I79_018911 Early endosome antigen 1, Cricetulus griseus

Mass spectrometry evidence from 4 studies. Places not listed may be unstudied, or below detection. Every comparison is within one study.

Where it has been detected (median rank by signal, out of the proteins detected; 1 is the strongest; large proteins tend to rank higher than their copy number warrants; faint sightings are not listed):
• CHO-K1 cells [no. 1300 of 4400 (3 studies, 1100 to 2600)]
• CHO-K1GS cells [no. 1700 of 4700 (1 study)]

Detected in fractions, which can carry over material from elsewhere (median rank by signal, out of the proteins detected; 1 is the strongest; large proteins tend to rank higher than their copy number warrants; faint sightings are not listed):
• CHO cells, subcellular fractions pooled [no. 710 of 4600 (1 study)]